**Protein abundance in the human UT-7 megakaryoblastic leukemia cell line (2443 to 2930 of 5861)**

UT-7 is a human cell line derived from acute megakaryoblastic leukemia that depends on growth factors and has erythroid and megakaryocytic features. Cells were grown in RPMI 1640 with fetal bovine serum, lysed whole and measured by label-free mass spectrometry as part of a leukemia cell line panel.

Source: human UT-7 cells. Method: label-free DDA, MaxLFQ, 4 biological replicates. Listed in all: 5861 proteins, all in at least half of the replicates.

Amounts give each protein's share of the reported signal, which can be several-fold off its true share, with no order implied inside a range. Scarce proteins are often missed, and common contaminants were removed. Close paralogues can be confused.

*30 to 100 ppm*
Protein AATF (AATF); ATP-binding cassette sub-family B member 10, mitochondrial (ABCB10); Iron-sulfur clusters transporter ABCB7, mitochondrial (ABCB7); Putative protein-lysine deacylase ABHD14B (ABHD14B); Phosphatidylserine lipase ABHD16A (ABHD16A); Arf-GAP with coiled-coil, ANK repeat and PH domain-containing protein 1 (ACAP1); Arf-GAP with coiled-coil, ANK repeat and PH domain-containing protein 2 (ACAP2); Golgi resident protein GCP60 (ACBD3); Acyl-coenzyme A thioesterase 13 (ACOT13); Acyl-coenzyme A thioesterase 9, mitochondrial (ACOT9); Long-chain-fatty-acid--CoA ligase 1 (ACSL1); Long-chain-fatty-acid--CoA ligase 5 (ACSL5); Acetyl-coenzyme A synthetase 2-like, mitochondrial (ACSS1); ADP-dependent glucokinase (ADPGK); ADP-ribosylhydrolase ARH3 (ADPRS); 1-acyl-sn-glycerol-3-phosphate acyltransferase gamma (AGPAT3); Adenylate kinase isoenzyme 1 (AK1); Aflatoxin B1 aldehyde reductase member 2 (AKR7A2); Delta-aminolevulinic acid dehydratase (ALAD); Succinate-semialdehyde dehydrogenase, mitochondrial (ALDH5A1); Methylmalonate-semialdehyde/malonate-semialdehyde dehydrogenase [acylating], mitochondrial (ALDH6A1); Anaphase-promoting complex subunit 1 (ANAPC1); Anaphase-promoting complex subunit 7 (ANAPC7).
Ankyrin repeat and LEM domain-containing protein 2 (ANKLE2); Ankyrin repeat domain-containing protein 17 (ANKRD17); AP-2 complex subunit sigma (AP2S1); Methylthioribulose-1-phosphate dehydratase (APIP); ADP-ribosylation factor 6 (ARF6); Arfaptin-1 (ARFIP1); Rho GTPase-activating protein 35 (ARHGAP35); Rho guanine nucleotide exchange factor 7 (ARHGEF7); AT-rich interactive domain-containing protein 1B (ARID1B); ADP-ribosylation factor-like protein 1 (ARL1); ADP-ribosylation factor-like protein 6-interacting protein 4 (ARL6IP4); Armadillo repeat-containing protein 1 (ARMC1); Armadillo repeat-containing protein 8 (ARMC8); cAMP-regulated phosphoprotein 19 (ARPP19); Activating signal cointegrator 1 complex subunit 2 (ASCC2); Tether containing UBX domain for GLUT4 (ASPSCR1); ATPase family AAA domain-containing protein 2 (ATAD2); Cyclic AMP-dependent transcription factor ATF-1 (ATF1); Copper transport protein ATOX1 (ATOX1); Endoplasmic reticulum transmembrane helix translocase (ATP13A1); ATP synthase F(0) complex subunit e, mitochondrial (ATP5ME); ATP synthase peripheral stalk subunit F6, mitochondrial (ATP5PF); V-type proton ATPase 116 kDa subunit a 1 (ATP6V0A1).
V-type proton ATPase subunit d 1 (ATP6V0D1); V-type proton ATPase subunit G 1 (ATP6V1G1); Aurora kinase B (AURKB); Apoptosis regulator BAX (BAX); 2-oxoisovalerate dehydrogenase subunit alpha, mitochondrial (BCKDHA); Breakpoint cluster region protein (BCR); Bridging integrator 2 (BIN2); Nucleosome-remodeling factor subunit BPTF (BPTF); BSD domain-containing protein 1 (BSDC1); UPF0449 protein C19orf25 (C19orf25); UPF0488 protein C8orf33 (C8orf33); Calcium-binding and coiled-coil domain-containing protein 2 (CALCOCO2); Macrophage-capping protein (CAPG); Caspase-2 (CASP2); Caspase-4 (CASP4); E3 SUMO-protein ligase CBX4 (CBX4); Coiled-coil domain-containing protein 43 (CCDC43); Coiled-coil domain-containing protein 86 (CCDC86); Coiled-coil domain-containing protein 9 (CCDC9); G2/mitotic-specific cyclin-B1 (CCNB1); Cyclin-K (CCNK); CD151 antigen (CD151); CD2 antigen cytoplasmic tail-binding protein 2 (CD2BP2).
CD320 antigen (CD320); Myeloid cell surface antigen CD33 (CD33); Leukocyte surface antigen CD53 (CD53); Complement decay-accelerating factor (CD55); CD59 glycoprotein (CD59); CD63 antigen (CD63); Translation initiation factor eIF2 assembly protein (CDC123); Cell division cycle protein 23 homolog (CDC23); Hsp90 co-chaperone Cdc37-like 1 (CDC37L1); Centrosomal protein of 131 kDa (CEP131); Ceramide transfer protein (CERT1); CGG triplet repeat-binding protein 1 (CGGBP1); Charged multivesicular body protein 1a (CHMP1A); Charged multivesicular body protein 7 (CHMP7); Calcineurin B homologous protein 1 (CHP1); Cytosolic iron-sulfur assembly component 2B (CIAO2B); Citron Rho-interacting kinase (CIT); C-type lectin domain family 11 member A (CLEC11A); Lipid scramblase CLPTM1L (CLPTM1L); UMP-CMP kinase 2, mitochondrial (CMPK2); CCR4-NOT transcription complex subunit 2 (CNOT2); CCR4-NOT transcription complex subunit 3 (CNOT3); Conserved oligomeric Golgi complex subunit 5 (COG5).
Coilin (COIL); COMM domain-containing protein 9 (COMMD9); COP9 signalosome complex subunit 8 (COPS8); Cytochrome c oxidase copper chaperone (COX17); Cartilage-associated protein (CRTAP); Quinone oxidoreductase-like protein 1 (CRYZL1); Transcriptional repressor CTCF (CTCF); RNA polymerase II subunit A C-terminal domain phosphatase (CTDP1); CTD small phosphatase-like protein 2 (CTDSPL2); Catenin beta-1 (CTNNB1); CXXC-type zinc finger protein 1 (CXXC1); Lanosterol 14-alpha demethylase (CYP51A1); Lipoamide acyltransferase component of branched-chain alpha-keto acid dehydrogenase complex, mitochondrial (DBT); ATP-dependent DNA helicase DDX31 (DDX31); ATP-dependent RNA helicase DDX3Y (DDX3Y); Probable ATP-dependent RNA helicase DDX52 (DDX52); Derlin-1 (DERL1); Diacylglycerol kinase zeta (DGKZ); Delta(24)-sterol reductase (DHCR24); 7-dehydrocholesterol reductase (DHCR7); Deoxyhypusine synthase (DHPS); ATP-dependent RNA helicase DHX29 (DHX29); Probable ATP-dependent RNA helicase DHX37 (DHX37).
ATP-dependent RNA helicase DHX8 (DHX8); DIS3-like exonuclease 2 (DIS3L2); Mitochondrial import inner membrane translocase subunit TIM14 (DNAJC19); DnaJ homolog subfamily C member 3 (DNAJC3); Auxilin (DNAJC6); Deoxyhypusine hydroxylase (DOHH); Dipeptidyl peptidase 2 (DPP7); Dihydropyrimidinase-related protein 2 (DPYSL2); Dual specificity protein phosphatase 12 (DUSP12); Cytoplasmic dynein 2 heavy chain 1 (DYNC2H1); Transmembrane 9 superfamily member (E9PSI1); Endothelin-converting enzyme 1 (ECE1); Polycomb protein EED (EED); Elongation factor-like GTPase 1 (EFL1); EH domain-containing protein 2 (EHD2); Histone-lysine N-methyltransferase EHMT1 (EHMT1); Eukaryotic translation initiation factor 2D (EIF2D); Eukaryotic translation initiation factor 4 gamma 3 (EIF4G3); Elongator complex protein 3 (ELP3); Echinoderm microtubule-associated protein-like 2 (EML2); BRCA2-interacting transcriptional repressor EMSY (EMSY); Endoglin (ENG); Ectonucleotide pyrophosphatase/phosphodiesterase family member 3 (ENPP3).
Endoplasmic reticulum aminopeptidase 1 (ERAP1); 3'-5' exoribonuclease 1 (ERI1); Erlin-1 (ERLIN1); Exocyst complex component 8 (EXOC8); Exosome complex component RRP41 (EXOSC4); Exosome complex component MTR3 (EXOSC6); Exosome complex component RRP43 (EXOSC8); Histone-lysine N-methyltransferase EZH2 (EZH2); Protein FAM114A2 (FAM114A2); Protein FAM3C (FAM3C); F-box only protein 30 (FBXO30); NADPH:adrenodoxin oxidoreductase, mitochondrial (FDXR); Formin-binding protein 1 (FNBP1); Protein farnesyltransferase subunit beta (FNTB); Forkhead box protein K1 (FOXK1); Protein furry homolog-like (FRYL); Alpha-ketoglutarate-dependent dioxygenase FTO (FTO); Frataxin, mitochondrial (FXN); Cyclin-G-associated kinase (GAK); Polypeptide N-acetylgalactosaminyltransferase 1 (GALNT1); Erythroid transcription factor (GATA1); Glucose-induced degradation protein 8 homolog (GID8); Cytokine-like nuclear factor N-PAC (GLYR1).
Ganglioside GM2 activator (GM2A); Guanine nucleotide-binding protein G(I)/G(S)/G(T) subunit beta-2 (GNB2); Guanine nucleotide-binding protein G(I)/G(S)/G(O) subunit gamma-2 (GNG2); Glucosamine 6-phosphate N-acetyltransferase (GNPNAT1); Golgin subfamily A member 8R (GOLGA8R); Golgi integral membrane protein 4 (GOLIM4); Golgi phosphoprotein 3-like (GOLPH3L); Golgi SNAP receptor complex member 2 (GOSR2); Glycerol-3-phosphate dehydrogenase, mitochondrial (GPD2); G protein-coupled receptor kinase 6 (GRK6); Progranulin (GRN); Glycogenin-1 (GYG1); Hydroxyacylglutathione hydrolase, mitochondrial (HAGH); HAUS augmin-like complex subunit 7 (HAUS7); HCLS1-associated protein X-1 (HAX1); 5'-deoxynucleotidase HDDC2 (HDDC2); Haloacid dehalogenase-like hydrolase domain-containing protein 2 (HDHD2); Protein HEXIM1 (HEXIM1); HIRA-interacting protein 3 (HIRIP3); High mobility group protein 20A (HMG20A); Heme oxygenase 2 (HMOX2); Hippocalcin-like protein 1 (HPCAL1); Hematopoietic prostaglandin D synthase (HPGDS).
Heparan sulfate 2-O-sulfotransferase 1 (HS2ST1); Heat shock-related 70 kDa protein 2 (HSPA2); Intercellular adhesion molecule 2 (ICAM2); Immunoglobulin-binding protein 1 (IGBP1); NF-kappa-B essential modulator (IKBKG); Inositol monophosphatase 1 (IMPA1); Inner centromere protein (INCENP); Phosphatidylinositol 3,4,5-trisphosphate 5-phosphatase 2 (INPPL1); Integrator complex subunit 5 (INTS5); Importin-8 (IPO8); Isochorismatase domain-containing protein 2 (ISOC2); Tyrosine-protein kinase JAK1 (JAK1); Junction plakoglobin (JUP); E3 ubiquitin-protein ligase KCMF1 (KCMF1); Kinesin-like protein KIF22 (KIF22); Kinesin-like protein KIF23 (KIF23); KIF-binding protein (KIFBP); Histone-lysine N-methyltransferase 2A (KMT2A); Ragulator complex protein LAMTOR1 (LAMTOR1); Glutathione S-transferase LANCL1 (LANCL1); RNA polymerase-associated protein LEO1 (LEO1); LIM domain-containing protein 2 (LIMD2); Lysophospholipid acyltransferase 5 (LPCAT3).
Low-density lipoprotein receptor-related protein 2 (LRP2); Leucine-rich repeat and WD repeat-containing protein 1 (LRWD1); Protein LSM14 homolog B (LSM14B); U6 snRNA-associated Sm-like protein LSm2 (LSM2); U6 snRNA-associated Sm-like protein LSm7 (LSM7); Putative RNA-binding protein Luc7-like 1 (LUC7L); Complex III assembly factor LYRM7 (LYRM7); Protein LZIC (LZIC); m-AAA protease-interacting protein 1, mitochondrial (MAIP1); Mannosyl-oligosaccharide 1,2-alpha-mannosidase IA (MAN1A1); MAP7 domain-containing protein 3 (MAP7D3); Serine/threonine-protein kinase MARK2 (MARK2); Mediator of RNA polymerase II transcription subunit 1 (MED1); Protein MEMO1 (MEMO1); Uroporphyrinogen-III synthase (Mgu); Melanoma inhibitory activity protein 2 (MIA2); Methylmalonyl-CoA mutase, mitochondrial (MMUT); Protein MON2 homolog (MON2); Helicase MOV-10 (MOV10); Methylthioribose-1-phosphate isomerase (MRI1); Large ribosomal subunit protein uL13m (MRPL13); Large ribosomal subunit protein bL19m (MRPL19); Large ribosomal subunit protein mL39 (MRPL39).
Large ribosomal subunit protein uL4m (MRPL4); Large ribosomal subunit protein mL44 (MRPL44); Large ribosomal subunit protein mL49 (MRPL49); Large ribosomal subunit protein mL53 (MRPL53); Large ribosomal subunit protein bL9m (MRPL9); Large ribosomal subunit protein mL66 (MRPS18A); Large ribosomal subunit protein mL65 (MRPS30); Small ribosomal subunit protein mS31 (MRPS31); Small ribosomal subunit protein mS34 (MRPS34); Small ribosomal subunit protein uS7m (MRPS7); DNA mismatch repair protein Msh3 (MSH3); RNA-binding protein Musashi homolog 2 (MSI2); Poly(A) RNA polymerase, mitochondrial (MTPAP); Unconventional myosin-Ic (MYO1C); Nuclear prelamin A recognition factor (NARF); Asparaginyl-tRNA synthetase (NARS2); NBAS subunit of NRZ tethering complex (NBAS); Nibrin (NBN); Condensin-2 complex subunit D3 (NCAPD3); Neurochondrin (NCDN); Neutrophil cytosol factor 4 (NCF4); Nucleoporin NDC1 (NDC1); Protein NDRG3 (NDRG3).
NADH dehydrogenase [ubiquinone] 1 alpha subcomplex subunit 7 (NDUFA7); Complex I intermediate-associated protein 30, mitochondrial (NDUFAF1); NADH dehydrogenase [ubiquinone] 1 beta subcomplex subunit 11, mitochondrial (NDUFB11); NADH dehydrogenase [ubiquinone] 1 beta subcomplex subunit 5, mitochondrial (NDUFB5); NADH dehydrogenase [ubiquinone] 1 beta subcomplex subunit 9 (NDUFB9); NADH dehydrogenase [ubiquinone] iron-sulfur protein 8, mitochondrial (NDUFS8); NADH dehydrogenase [ubiquinone] flavoprotein 2, mitochondrial (NDUFV2); NEDD8 ubiquitin like modifier (NEDD8); NF-kappa-B inhibitor beta (NFKBIB); Omega-amidase NIT2 (NIT2); Notchless protein homolog 1 (NLE1); Nucleolar protein 10 (NOL10); Nucleolar protein 11 (NOL11); U3 small nucleolar RNA-associated protein NOL7 (NOL7); Nucleolar protein 8 (NOL8); Polynucleotide 5'-hydroxyl-kinase NOL9 (NOL9); Ribosome biogenesis protein NOP53 (NOP53); Nuclear receptor-binding protein (NRBP1); Ribosome biogenesis protein NSA2 homolog (NSA2); Histone-lysine N-methyltransferase NSD3 (NSD3); 28S rRNA (cytosine-C(5))-methyltransferase (NSUN5); N-terminal Xaa-Pro-Lys N-methyltransferase 1 (NTMT1); Acyl-coenzyme A diphosphatase NUDT19 (NUDT19).
Diphosphoinositol polyphosphate phosphohydrolase 2 (NUDT4); Kinetochore protein Nuf2 (NUF2); Nucleoporin p58/p45 (NUP58); Nucleolar and spindle-associated protein 1 (NUSAP1); Origin recognition complex subunit 3 (ORC3); Origin recognition complex subunit 4 (ORC4); Deubiquitinase OTUD6B (OTUD6B); Serine/threonine-protein kinase PAK 4 (PAK4); Bifunctional 3'-phosphoadenosine 5'-phosphosulfate synthase 2 (PAPSS2); Beta-parvin (PARVB); Protein PAXX (PAXX); Lymphokine-activated killer T-cell-originated protein kinase (PBK); Pre-mRNA cleavage complex 2 protein Pcf11 (PCF11); PCNA-associated factor (PCLAF); 2',5'-phosphodiesterase 12 (PDE12); Protein disulfide-isomerase A5 (PDIA5); Astrocytic phosphoprotein PEA-15 (PEA15); Protein pelota homolog (PELO); Phosphoacetylglucosamine mutase (PGM3); Phosphatase and actin regulator 4 (PHACTR4); PHD and RING finger domain-containing protein 1 (PHRF1); Phosphatidylinositol 4-kinase alpha (PI4KA); GPI-anchor transamidase component PIGS (PIGS).
PIH1 domain-containing protein 1 (PIH1D1); Phosphatidylinositol 3-kinase regulatory subunit alpha (PIK3R1); Phosphoinositide 3-kinase regulatory subunit 4 (PIK3R4); Peptidyl-prolyl cis-trans isomerase NIMA-interacting 4 (PIN4); Putative phospholipase B-like 2 (PLBD2); Serine/threonine-protein kinase PLK1 (PLK1); Phosphomevalonate kinase (PMVK); DNA polymerase alpha catalytic subunit (POLA1); DNA polymerase delta subunit 2 (POLD2); DNA polymerase epsilon catalytic subunit A (POLE); DNA-directed RNA polymerase I subunit RPA2 (POLR1B); DNA-directed RNA polymerases I and III subunit RPAC2 (POLR1D); DNA-directed RNA polymerase I subunit RPA34 (POLR1G); DNA-directed RNA polymerase II subunit RPB9 (POLR2I); DNA-directed RNA polymerase II subunit RPB11-a (POLR2J/POLR2J2/POLR2J3); DNA-directed RNA polymerase III subunit RPC1 (POLR3A); DNA-directed RNA polymerase III subunit RPC5 (POLR3E); Proteasome maturation protein (POMP); Peptidyl-prolyl cis-trans isomerase-like 3 (PPIL3); Protein phosphatase 1B (PPM1B); Protein phosphatase 1F (PPM1F); Protein phosphatase 1 regulatory subunit 14B (PPP1R14B); Serine/threonine-protein phosphatase 4 catalytic subunit (PPP4C).
Peptidylprolyl isomerase domain and WD repeat-containing protein 1 (PPWD1); cAMP-dependent protein kinase catalytic subunit alpha (PRKACA); Ribose-phosphate pyrophosphokinase 2 (PRPS2); Peroxiredoxin-like 2A (PRXL2A); Pentatricopeptide repeat-containing protein 1, mitochondrial (PTCD1); Prostaglandin E synthase 2 (PTGES2); Parathymosin (PTMS); Peptidyl-tRNA hydrolase 2, mitochondrial (PTRH2); Queuine tRNA-ribosyltransferase catalytic subunit 1 (QTRT1); Ras-related protein Rab-11B (RAB11B); Rab GTPase-binding effector protein 2 (RABEP2); Rab GTPase-activating protein 1 (RABGAP1); Geranylgeranyl transferase type-2 subunit alpha (RABGGTA); Rab-like protein 6 (RABL6); Rac GTPase-activating protein 1 (RACGAP1); UV excision repair protein RAD23 homolog A (RAD23A); Ran-binding protein 6 (RANBP6); Ran-binding protein 9 (RANBP9); Ras-related protein Rap-2b (RAP2B); Retinoblastoma-binding protein 5 (RBBP5); Ribosomal biogenesis factor (RBIS); Probable RNA-binding protein 19 (RBM19); RNA 3'-terminal phosphate cyclase-like protein (RCL1).
Reticulocalbin-2 (RCN2); Retinol dehydrogenase 11 (RDH11); Retinol dehydrogenase 13 (RDH13); RNA exonuclease 4 (REXO4); Riboflavin kinase (RFK); Regulator of G-protein signaling 10 (RGS10); GTP-binding protein Rheb (RHEB); Mitochondrial Rho GTPase 2 (RHOT2); Chaperone Ric-8A (RIC8A); Ribosomal oxygenase 2 (RIOX2); Receptor-interacting serine/threonine-protein kinase 1 (RIPK1); RNA ligase 1 (RLIG1); Regulator of MON1-CCZ1 complex (RMC1); Ribonuclease H2 subunit C (RNASEH2C); E3 ubiquitin-protein ligase RING2 (RNF2); RING finger protein 214 (RNF214); mRNA-capping enzyme (RNGTT); Ribose-5-phosphate isomerase (RPIA); Ribosomal protein uL24-like (RPL26L1); Ribonuclease P protein subunit p30 (RPP30); Ribosomal protein eS27-like (RPS27L); Small ribosomal subunit protein eS4, Y isoform 1 (RPS4Y1); Ras-related GTP-binding protein C (RRAGC).
Ribosomal RNA-processing protein 7 homolog A (RRP7A); Lysine-specific demethylase RSBN1L (RSBN1L); Runt-related transcription factor 1 (RUNX1); Protein S100-A10 (S100A10); SAP30-binding protein (SAP30BP); Spindle assembly abnormal protein 6 homolog (SASS6); Secretory carrier-associated membrane protein 1 (SCAMP1); Protein SCO1 homolog, mitochondrial (SCO1); SCY1-like protein 2 (SCYL2); Syntenin-1 (SDCBP); Succinate dehydrogenase cytochrome b560 subunit, mitochondrial (SDHC); Protein transport protein Sec24B (SEC24B); Selenide, water dikinase 2 (SEPHS2); Small EDRK-rich factor 2 (SERF2); Splicing factor, suppressor of white-apricot homolog (SFSWAP); Sideroflexin-3 (SFXN3); SHC-transforming protein 1 (SHC1); SH3KBP1-binding protein 1 (SHKBP1); NAD-dependent protein deacetylase sirtuin-2 (SIRT2); Superkiller complex protein 2 (SKIC2); Superkiller complex protein 3 (SKIC3); Reduced folate transporter (SLC19A1); Tricarboxylate transport protein, mitochondrial (SLC25A1).
Solute carrier family 2, facilitated glucose transporter member 3 (SLC2A3/SLC2A14); Anion exchange protein 2 (SLC4A2); Ribosome biogenesis protein SLX9 homolog (SLX9); Mothers against decapentaplegic homolog 3 (SMAD3); Mothers against decapentaplegic homolog 4 (SMAD4); Small acidic protein (SMAP); Stromal membrane-associated protein 1 (SMAP1); SWI/SNF-related matrix-associated actin-dependent regulator of chromatin subfamily D member 1 (SMARCD1); Synaptosomal-associated protein 29 (SNAP29); Sorting nexin-27 (SNX27); Sperm-associated antigen 7 (SPAG7); Kinetochore protein Spc25 (SPC25); Splicing regulatory glutamine/lysine-rich protein 1 (SREK1); SLIT-ROBO Rho GTPase-activating protein 2 (SRGAP2); STAM-binding protein (STAMBP); Double-stranded RNA-binding protein Staufen homolog 2 (STAU2); Stimulator of interferon genes protein (STING1); Serine/threonine-protein kinase 4 (STK4); Striatin (STRN); Syntaxin-12 (STX12); SUN domain-containing protein 2 (SUN2); Transcription elongation factor SPT4 (SUPT4H1); ATP-dependent RNA helicase SUPV3L1, mitochondrial (SUPV3L1).
Polycomb protein SUZ12 (SUZ12); TGF-beta-activated kinase 1 and MAP3K7-binding protein 1 (TAB1); Protein TANC1 (TANC1); Thromboxane-A synthase (TBXAS1); Telomere length regulation protein TEL2 homolog (TELO2); Dimethyladenosine transferase 2, mitochondrial (TFB2M); THO complex subunit 7 (THOC7); Rho guanine nucleotide exchange factor TIAM1 (TIAM1); Mitochondrial import inner membrane translocase subunit Tim10 (TIMM10); Mitochondrial import inner membrane translocase subunit Tim8 A (TIMM8A); Transmembrane 9 superfamily member 4 (TM9SF4); Translation machinery-associated protein 16 (TMA16); Transmembrane emp24 domain-containing protein 1 (TMED1); Transmembrane emp24 domain-containing protein 7 (TMED7/TICAM2); Transportin-2 (TNPO2); Target of EGR1 protein 1 (TOE1); Tonsoku-like protein (TONSL); Tripeptidyl-peptidase 1 (TPP1); Transformer-2 protein homolog alpha (TRA2A); Trafficking protein particle complex subunit 8 (TRAPPC8); E3 ubiquitin-protein ligase TRIM22 (TRIM22); Transcription intermediary factor 1-alpha (TRIM24); Thyroid receptor-interacting protein 11 (TRIP11).
Activating signal cointegrator 1 (TRIP4); tRNA (uracil-5-)-methyltransferase homolog A (TRMT2A); tRNA (guanine(37)-N(1))-methyltransferase (TRMT5); tRNA (adenine(58)-N(1))-methyltransferase catalytic subunit TRMT61A (TRMT61A); CCA tRNA nucleotidyltransferase 1, mitochondrial (TRNT1); Translocator protein (TSPO); Tetratricopeptide repeat protein 17 (TTC17); Tubulin alpha-8 chain (TUBA8); Tubulin beta-2B chain (TUBB2B); Ubiquitin-conjugating enzyme E2 A (UBE2A); Ubiquitin-conjugating enzyme E2 G2 (UBE2G2); Ubiquitin-conjugating enzyme E2 T (UBE2T); Ubiquitin-protein ligase E3C (UBE3C); Ubiquitin conjugation factor E4 B (UBE4B); Ubiquitin-like protein 4A (UBL4A); E3 ubiquitin-protein ligase UBR1 (UBR1); UBX domain-containing protein 4 (UBXN4); Ubiquitin carboxyl-terminal hydrolase 34 (USP34); Ubiquitin carboxyl-terminal hydrolase 47 (USP47); Something about silencing protein 10 (UTP3); U3 small nucleolar RNA-associated protein 6 homolog (UTP6); Guanine nucleotide exchange factor VAV3 (VAV3); Spermatogenesis-defective protein 39 homolog (VIPAS39).
Vitamin K epoxide reductase complex subunit 1-like protein 1 (VKORC1L1); Vacuolar protein sorting-associated protein 11 homolog (VPS11); Vacuolar protein sorting-associated protein 16 homolog (VPS16); Vacuolar protein-sorting-associated protein 25 (VPS25); Vacuolar protein sorting-associated protein 33A (VPS33A); Vacuolar protein sorting-associated protein 33B (VPS33B); Actin-binding protein WASF2 (WASF2); WASH complex subunit 5 (WASHC5); WD repeat-containing protein 26 (WDR26); WD repeat-containing protein 44 (WDR44); WD repeat-containing protein 46 (WDR46); WD repeat-containing protein 70 (WDR70); WAS/WASL-interacting protein family member 1 (WIPF1); Bifunctional 3'-5' exonuclease/ATP-dependent helicase WRN (WRN); Pre-mRNA-splicing regulator WTAP (WTAP); Exportin-4 (XPO4); Exportin-6 (XPO6); Tyrosine--tRNA ligase, mitochondrial (YARS2); Synaptobrevin homolog YKT6 (YKT6); Zinc finger CCCH domain-containing protein 13 (ZC3H13); Zinc finger CCCH-type antiviral protein 1-like (ZC3HAV1L); Zinc finger E-box-binding homeobox 2 (ZEB2); AN1-type zinc finger protein 1 (ZFAND1).
Zinc finger CCCH-type with G patch domain-containing protein (ZGPAT); Zinc finger protein 385A (ZNF385A); E3 SUMO-protein ligase ZNF451 (ZNF451); Zinc finger protein 512 (ZNF512); Box C/D snoRNA protein 1 (ZNHIT6).